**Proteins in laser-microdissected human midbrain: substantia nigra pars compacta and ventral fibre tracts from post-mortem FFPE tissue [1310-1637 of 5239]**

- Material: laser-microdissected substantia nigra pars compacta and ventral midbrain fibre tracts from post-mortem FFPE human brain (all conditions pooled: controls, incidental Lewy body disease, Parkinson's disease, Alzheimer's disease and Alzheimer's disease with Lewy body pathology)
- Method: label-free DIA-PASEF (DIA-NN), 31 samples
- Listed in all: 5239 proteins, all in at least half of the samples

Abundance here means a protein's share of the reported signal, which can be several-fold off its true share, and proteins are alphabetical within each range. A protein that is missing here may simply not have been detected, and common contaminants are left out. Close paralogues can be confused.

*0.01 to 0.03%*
Putative protein-lysine deacylase ABHD14B (ABHD14B); Phosphatidylserine lipase ABHD16A (ABHD16A); Acetyl-CoA carboxylase 1 (ACACA); Alpha-actinin-1 (ACTN1); Allograft inflammatory factor 1-like (AIF1L); Aldo-keto reductase family 1 member C3 (AKR1C3); Aldehyde dehydrogenase family 3 member A2 (ALDH3A2); Annexin A4 (ANXA4); AP-1 complex subunit mu-1 (AP1M1); MICOS complex subunit MIC26 (APOO); Rho guanine nucleotide exchange factor 2 (ARHGEF2); Armadillo repeat-containing protein 1 (ARMC1); Actin-related protein 2/3 complex subunit 1A (ARPC1A); Activating signal cointegrator 1 complex subunit 3 (ASCC3); Argininosuccinate synthase (ASS1); ATPase family AAA domain-containing protein 3A (ATAD3A); Ubiquitin-like-conjugating enzyme ATG3 (ATG3); Plasma membrane calcium-transporting ATPase 3 (ATP2B3); ATP synthase F(1) complex subunit epsilon, mitochondrial (ATP5F1E); V-type proton ATPase subunit G 1 (ATP6V1G1); Apoptosis regulator BAX (BAX); Branched-chain-amino-acid aminotransferase, cytosolic (BCAT1); Calpain-2 catalytic subunit (CAPN2); Peripheral plasma membrane protein CASK (CASK); Carbonyl reductase [NADPH] 3 (CBR3); Coiled-coil domain-containing protein 6 (CCDC6); CD9 antigen (CD9); Charged multivesicular body protein 4b (CHMP4B).
Chloride intracellular channel protein 1 (CLIC1); Carboxymethylenebutenolidase homolog (CMBL); Protein canopy homolog 2 (CNPY2); Bifunctional coenzyme A synthase (COASY); Collagen alpha-1(IV) chain (COL4A1); Coatomer subunit beta' (COPB2); COP9 signalosome complex subunit 6 (COPS6); Carboxypeptidase Q (CPQ); Serine/threonine-protein kinase DCLK2 (DCLK2); Disco-interacting protein 2 homolog B (DIP2B); Disco-interacting protein 2 homolog C (DIP2C); DmX-like protein 2 (DMXL2); Dystonin (DST); Cytoplasmic dynein 1 light intermediate chain 1 (DYNC1LI1); Ethylmalonyl-CoA decarboxylase (ECHDC1); Eukaryotic translation elongation factor 1 epsilon-1 (EEF1E1); Translation initiation factor eIF2B subunit alpha (EIF2B1); Eukaryotic translation initiation factor 2 subunit 3 (EIF2S3); Eukaryotic translation initiation factor 3 subunit F (EIF3F); Eukaryotic translation initiation factor 4 gamma 2 (EIF4G2); Elongin-B (ELOB); ER membrane protein complex subunit 1 (EMC1); Emerin (EMD); Echinoderm microtubule-associated protein-like 2 (EML2); Epsin-1 (EPN1); Bifunctional glutamate/proline--tRNA ligase (EPRS1); Fatty acid-binding protein, brain (FABP7); Protein FAM162A (FAM162A).
Peptidyl-prolyl cis-trans isomerase FKBP3 (FKBP3); Filamin-B (FLNB); RNA-binding protein FUS (FUS); GTPase-activating protein and VPS9 domain-containing protein 1 (GAPVD1); Ganglioside-induced differentiation-associated protein 1-like 1 (GDAP1L1); GDP-L-fucose synthase (GFUS); ARF GTPase-activating protein GIT1 (GIT1); Glutaredoxin-3 (GLRX3); GMP synthase [glutamine-hydrolyzing] (GMPS); Guanine nucleotide-binding protein G(I)/G(S)/G(O) subunit gamma-10 (GNG10); Golgin subfamily A member 7 (GOLGA7); Metabotropic glycine receptor (GPR158); Glycogen synthase kinase-3 beta (GSK3B); Histone H2B type 1-A (H2BC1); Histone H3-7 (H3-7); Histone deacetylase 11 (HDAC11); Hepatocyte growth factor-regulated tyrosine kinase substrate (HGS); Huntingtin-interacting protein 1-related protein (HIP1R); Basement membrane-specific heparan sulfate proteoglycan core protein (HSPG2); E3 ubiquitin-protein ligase HUWE1 (HUWE1); Isoleucine--tRNA ligase, cytoplasmic (IARS1); Immunoglobulin heavy constant gamma 4 (IGHG4); Immunoglobulin kappa variable 3-20 (IGKV3-20); Inverted formin-2 (INF2); Inositol polyphosphate 1-phosphatase (INPP1); Importin-7 (IPO7); Integrin beta-1 (ITGB1); Inositol 1,4,5-trisphosphate-gated calcium channel ITPR1 (ITPR1).
Jupiter microtubule associated homolog 1 (JPT1); 3-ketodihydrosphingosine reductase (KDSR); Kinesin-1 heavy chain (KIF5B); Plastin-2 (LCP1); Lipid droplet-associated hydrolase (LDAH); Mitochondrial proton/calcium exchanger protein (LETM1); LIM and calponin homology domains-containing protein 1 (LIMCH1); MAP kinase-activating death domain protein (MADD); MAP7 domain-containing protein 1 (MAP7D1); Methylcrotonoyl-CoA carboxylase beta chain, mitochondrial (MCCC2); Lactadherin (MFGE8); Myeloid-derived growth factor (MYDGF); N-acetylneuraminate-9-phosphate synthase (NANS); Nucleolin (NCL); Protein NDRG3 (NDRG3); NADH dehydrogenase [ubiquinone] 1 alpha subcomplex subunit 11 (NDUFA11); NADH dehydrogenase [ubiquinone] 1 alpha subcomplex subunit 3 (NDUFA3); NADH dehydrogenase [ubiquinone] 1 alpha subcomplex subunit 7 (NDUFA7); NADH dehydrogenase [ubiquinone] 1 alpha subcomplex subunit 8 (NDUFA8); NADH dehydrogenase [ubiquinone] 1 beta subcomplex subunit 6 (NDUFB6); NADH dehydrogenase [ubiquinone] 1 subunit C2 (NDUFC2); Nectin-1 (NECTIN1); NIF3-like protein 1 (NIF3L1); Nucleoside diphosphate kinase 3 (NME3); Nitric oxide synthase 1 (NOS1); Nuclear migration protein nudC (NUDC); Ornithine aminotransferase, mitochondrial (OAT); Oxysterol-binding protein-related protein 1 (OSBPL1A).
Peptidyl-glycine alpha-amidating monooxygenase (PAM); Propionyl-CoA carboxylase alpha chain, mitochondrial (PCCA); Prefoldin subunit 2 (PFDN2); Phosphatidylinositol 4-kinase type 2-alpha (PI4K2A); Phosphatidylinositol transfer protein alpha isoform (PITPNA); Purine nucleoside phosphorylase (PNP); POTE ankyrin domain family member E (POTEE); Protein arginine N-methyltransferase 5 (PRMT5); 26S proteasome regulatory subunit 6B (PSMC4); 26S proteasome non-ATPase regulatory subunit 3 (PSMD3); 26S proteasome non-ATPase regulatory subunit 5 (PSMD5); 26S proteasome non-ATPase regulatory subunit 9 (PSMD9); Prostaglandin reductase 2 (PTGR2); Putative peptidyl-tRNA hydrolase PTRHD1 (PTRHD1); Queuosine 5'-phosphate N-glycosylase/hydrolase (QNG1); Ras-related protein Rab-23 (RAB23); Ras-related protein Rab-3D (RAB3D); Guanine nucleotide exchange factor MSS4 (RABIF); Ras-related C3 botulinum toxin substrate 3 (RAC3); Ran-specific GTPase-activating protein (RANBP1); RNA-binding motif protein, X chromosome (RBMX); Retinol dehydrogenase 11 (RDH11); Regulator of G-protein signaling 14 (RGS14); Chaperone Ric-8A (RIC8A); Regulator of microtubule dynamics protein 3 (RMDN3); E3 ubiquitin-protein ligase RNF170 (RNF170); Large ribosomal subunit protein eL15 (RPL15); Large ribosomal subunit protein eL27 (RPL27).
Large ribosomal subunit protein eL31 (RPL31); Large ribosomal subunit protein uL4 (RPL4); Dolichyl-diphosphooligosaccharide--protein glycosyltransferase subunit 2 (RPN2); Small ribosomal subunit protein uS17 (RPS11); Small ribosomal subunit protein uS8 (RPS15A); Small ribosomal subunit protein eS19 (RPS19); Ribosomal protein S6 kinase alpha-2 (RPS6KA2); RNA 3'-terminal phosphate cyclase (RTCA); Sodium channel protein type 2 subunit alpha (SCN2A); Septin-10 (SEPTIN10); Leukocyte elastase inhibitor (SERPINB1); Plasma protease C1 inhibitor (SERPING1); NAD-dependent protein deacylase sirtuin-5, mitochondrial (SIRT5); Sodium/potassium/calcium exchanger 2 (SLC24A2); Electrogenic aspartate/glutamate antiporter SLC25A13, mitochondrial (SLC25A13); Large neutral amino acids transporter small subunit 1 (SLC7A5); Sodium/calcium exchanger 1 (SLC8A1); Sodium/calcium exchanger 2 (SLC8A2); SRA stem-loop-interacting RNA-binding protein, mitochondrial (SLIRP); Alpha-1-syntrophin (SNTA1); Serine/arginine-rich splicing factor 3 (SRSF3); Serine/arginine-rich splicing factor 7 (SRSF7); Succinate--CoA ligase [GDP-forming] subunit beta, mitochondrial (SUCLG2); Synaptic vesicle glycoprotein 2A (SV2A); Synapsin-3 (SYN3); Synaptotagmin-1 (SYT1); Tubulin-specific chaperone C (TBCC); Mitochondrial import inner membrane translocase subunit TIM50 (TIMM50).
Mitochondrial import inner membrane translocase subunit Tim8 A (TIMM8A); Transmembrane emp24 domain-containing protein 10 (TMED10); Voltage-gated monoatomic cation channel TMEM109 (TMEM109); Transmembrane protein 245 (TMEM245); Cell cycle control protein 50A (TMEM30A); Thioredoxin-related transmembrane protein 1 (TMX1); Tumor protein D52 (TPD52); Tripartite motif-containing protein 3 (TRIM3); Protein tweety homolog 1 (TTYH1); Twinfilin-2 (TWF2); NEDD8-activating enzyme E1 catalytic subunit (UBA3); Ubiquitin carboxyl-terminal hydrolase isozyme L3 (UCHL3); Regulator of nonsense transcripts 1 (UPF1); Ubiquitin carboxyl-terminal hydrolase 9X (USP9X); Valine--tRNA ligase (VARS1); Neurosecretory protein VGF (VGF); WD repeat-containing protein 44 (WDR44); WD repeat-containing protein 7 (WDR7).

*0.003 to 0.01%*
Short-chain specific acyl-CoA dehydrogenase, mitochondrial (ACADS); Actin, alpha skeletal muscle (ACTA1); Actin-related protein 10 (ACTR10); Adenylosuccinate synthetase isozyme 2 (ADSS2); Adenylate kinase 4, mitochondrial (AK4); Ankyrin-3 (ANK3); AP-1 complex subunit beta-1 (AP1B1); AP-3 complex subunit beta-2 (AP3B2); Amyloid beta A4 precursor protein-binding family B member 1-interacting protein (APBB1IP); Apolipoprotein A-I (APOA1); Amyloid-beta precursor protein (APP); Rho guanine nucleotide exchange factor 7 (ARHGEF7); cAMP-regulated phosphoprotein 21 (ARPP21); Alpha-tubulin N-acetyltransferase 1 (ATAT1); BRO1 domain-containing protein BROX (BROX); Ester hydrolase C11orf54 (C11orf54); Uncharacterized protein C1orf198 (C1orf198); Calcium/calmodulin-dependent protein kinase type 1 (CAMK1); Calcium-regulated heat-stable protein 1 (CARHSP1); Calpastatin (CAST); Cyclin-Y (CCNY); Phosphatidate cytidylyltransferase 2 (CDS2); Charged multivesicular body protein 2a (CHMP2A); Charged multivesicular body protein 2b (CHMP2B); Cytochrome c oxidase assembly factor 3 homolog, mitochondrial (COA3); Copine-5 (CPNE5).
Adapter molecule crk (CRK); Cartilage acidic protein 1 (CRTAC1); Cold shock domain-containing protein E1 (CSDE1); Cullin-2 (CUL2); Cullin-3 (CUL3); NADH-cytochrome b5 reductase 2 (CYB5R2); D-2-hydroxyglutarate dehydrogenase, mitochondrial (D2HGDH); Dolichyl-diphosphooligosaccharide--protein glycosyltransferase subunit DAD1 (DAD1); Triacylglycerol hydrolase DDHD2 (DDHD2); Disks large homolog 1 (DLG1); Disks large homolog 4 (DLG4); DnaJ homolog subfamily A member 3, mitochondrial (DNAJA3); Dynamin-2 (DNM2); Translation initiation factor eIF2B subunit gamma (EIF2B3); Eukaryotic translation initiation factor 6 (EIF6); ELAV-like protein 3 (ELAVL3); Endoplasmic reticulum resident protein 44 (ERP44); Extended synaptotagmin-1 (ESYT1); Extended synaptotagmin-2 (ESYT2); Exocyst complex component 2 (EXOC2); FAS-associated factor 2 (FAF2); FERM, ARHGEF and pleckstrin domain-containing protein 1 (FARP1); Ubiquitin-like FUBI-ribosomal protein eS30 fusion protein (FAU); Protein flightless-1 homolog (FLII); RNA-binding protein FXR1 (FXR1); Lysosomal alpha-glucosidase (GAA).
Gamma-glutamylcyclotransferase (GGCT); Guanine nucleotide-binding protein subunit beta-5 (GNB5); Guanylate kinase (GUK1); 5'-deoxynucleotidase HDDC2 (HDDC2); Heterogeneous nuclear ribonucleoprotein H3 (HNRNPH3); Hemopexin (HPX); Heat shock protein beta-6 (HSPB6); Immunoglobulin-binding protein 1 (IGBP1); Interleukin enhancer-binding factor 3 (ILF3); Voltage-gated potassium channel subunit beta-2 (KCNAB2); Importin subunit alpha-4 (KPNA3); Endoribonuclease LACTB2 (LACTB2); Microtubule-associated protein RP/EB family member 2 (MAPRE2); MOB kinase activator 1B (MOB1B/MOB1A); ATP synthase F(0) complex subunit a (MT-ATP6); Microtubule cross-linking factor 3 (MTCL3); Protein LYRIC (MTDH); Myosin light chain 1/3, skeletal muscle isoform (MYL1); Myosin light chain kinase, smooth muscle (MYLK); NADH dehydrogenase [ubiquinone] 1 beta subcomplex subunit 2, mitochondrial (NDUFB2); Cysteine desulfurase (NFS1); Neuronal pentraxin-1 (NPTX1); NudC domain-containing protein 2 (NUDCD2); Programmed cell death protein 5 (PDCD5); Pyruvate dehydrogenase protein X component, mitochondrial (PDHX); Phosphoribosylformylglycinamidine synthase (PFAS).
Prefoldin subunit 1 (PFDN1); Phosphopentomutase (PGM2); Phospholipase A and acyltransferase 3 (PLAAT3); Inactive phospholipase C-like protein 1 (PLCL1); Pyridoxal phosphate homeostasis protein (PLPBP); Serum paraoxonase/arylesterase 2 (PON2); NADPH--cytochrome P450 reductase (POR); Serine/threonine-protein phosphatase 5 (PPP5C); cAMP-dependent protein kinase type II-beta regulatory subunit (PRKAR2B); DNA-dependent protein kinase catalytic subunit (PRKDC); Protein prune homolog 2 (PRUNE2); Proteasome subunit alpha type-2 (PSMA2); Ras-related protein Rab-33B (RAB33B); Rab-like protein 3 (RABL3); Rab-like protein 6 (RABL6); Ras-related protein Ral-B (RALB); GTP-binding protein Rheb (RHEB); RNA-binding protein RO60 (RO60); Large ribosomal subunit protein uL16 (RPL10); Large ribosomal subunit protein uL14 (RPL23); Large ribosomal subunit protein uL24 (RPL26); Large ribosomal subunit protein uL2 (RPL8); Small ribosomal subunit protein eS7 (RPS7); Ras-related protein R-Ras (RRAS); Ribonucleoside-diphosphate reductase subunit M2 B (RRM2B); Ryanodine receptor 2 (RYR2).
Stearoyl-CoA desaturase 5 (SCD5); Sodium channel regulatory subunit beta-3 (SCN3B); Serpin B9 (SERPINB9); Small glutamine-rich tetratricopeptide repeat-containing protein beta (SGTB); Shootin-1 (SHTN1); Long-chain fatty acid transport protein 1 (SLC27A1); Zinc transporter ZIP10 (SLC39A10); Sorting nexin-3 (SNX3); Sorting nexin-4 (SNX4); Sorting nexin-5 (SNX5); Sphingosine kinase 2 (SPHK2); Serine/arginine-rich splicing factor 1 (SRSF1); Translocon-associated protein subunit delta (SSR4); STE20/SPS1-related proline-alanine-rich protein kinase (STK39); Activated RNA polymerase II transcriptional coactivator p15 (SUB1); Heterogeneous nuclear ribonucleoprotein Q (SYNCRIP); Synaptotagmin-2 (SYT2); TBC1 domain family member 24 (TBC1D24); TBC1 domain family member 9B (TBC1D9B); Protein-glutamine gamma-glutamyltransferase 2 (TGM2); Tight junction protein 1 (TJP1); Delta(14)-sterol reductase TM7SF2 (TM7SF2); Transmembrane protein 11, mitochondrial (TMEM11); Transmembrane protein 160 (TMEM160); TP53-binding protein 1 (TP53BP1); Trafficking protein particle complex subunit 5 (TRAPPC5).
E3 ubiquitin-protein ligase TRIM36 (TRIM36); Elongation factor Ts, mitochondrial (TSFM); Tetraspanin-15 (TSPAN15); Thioredoxin domain-containing protein 12 (TXNDC12); Ubiquitin-like modifier-activating enzyme 6 (UBA6); Ubiquitin-like protein 4A (UBL4A); E3 ubiquitin-protein ligase UBR4 (UBR4); Protein unc-119 homolog B (UNC119B); Regulator of nonsense transcripts 2 (UPF2); Vinculin (VCL); Vacuolar protein sorting-associated protein VTA1 homolog (VTA1); Exportin-7 (XPO7).